XK1 (D-ribulose kinase) in Arabidopsis thaliana

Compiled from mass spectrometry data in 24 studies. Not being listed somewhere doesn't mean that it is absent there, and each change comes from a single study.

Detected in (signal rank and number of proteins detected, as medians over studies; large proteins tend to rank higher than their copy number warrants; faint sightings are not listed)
- shoot  rank 2000 of 6100 (2 studies, 1800 to 2200)
- leaf  rank 1700 of 3100 (6 studies, 1200 to 2000)
- seedling  rank 2400 of 5400 (9 studies, middle half 2000 to 2900)
- rosette  rank 2100 of 3800 (3 studies, 1500 to 2800)
- leaf epidermis  rank 2100 of 3700 (1 study)
- leaf epidermis (Arabidopsis thaliana with Fusarium graminearum)  rank 2200 of 3600 (1 study)
- whole plant  rank 3000 of 4800 (4 studies, 2600 to 3700)

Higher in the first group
- whole seedlings of Arabidopsis thaliana Col-0 grown 3 days in the dark; 24 h white light vs 0 h (etiolated): 1.8-fold (n=3)
- whole seedlings of Arabidopsis thaliana Col-0 grown 3 days in the dark; 48 h white light vs 0 h (etiolated): 3.1-fold (n=3)
- whole seedlings of Arabidopsis thaliana Col-0 grown 3 days in the dark; 72 h white light vs 0 h (etiolated): 4.8-fold (n=3)
- whole seedlings of Arabidopsis thaliana Col-0 grown 3 days in the dark; 96 h white light vs 0 h (etiolated): 3.9-fold (n=3)
- Arabidopsis thaliana Col-0 plants; carbon starvation vs control with carbon: 2.9-fold (n=4)
- Arabidopsis thaliana plants; carbon starvation vs control with carbon, in atg5 knockout: 3.6-fold (n=4)
- Arabidopsis thaliana plants; carbon starvation vs control with carbon, in atg7 knockout: 3.3-fold (n=4)
- Arabidopsis thaliana plants; nitrogen starvation vs control with nitrogen, in atg7 knockout: 1.9-fold (n=4)
- Arabidopsis thaliana plants; carbon starvation vs control with carbon, in atg8 nine-gene mutant: 4.8-fold (n=4)

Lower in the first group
- seedlings of Arabidopsis thaliana Col-0; gun1-101 clpc1 double mutant (20 days) vs wild type (11 days): 3.4-fold (n=3)
- seedlings of Arabidopsis thaliana Col-0; 150 mM NaCl for 2 days vs untreated, in Col-0: 1.9-fold (n=3)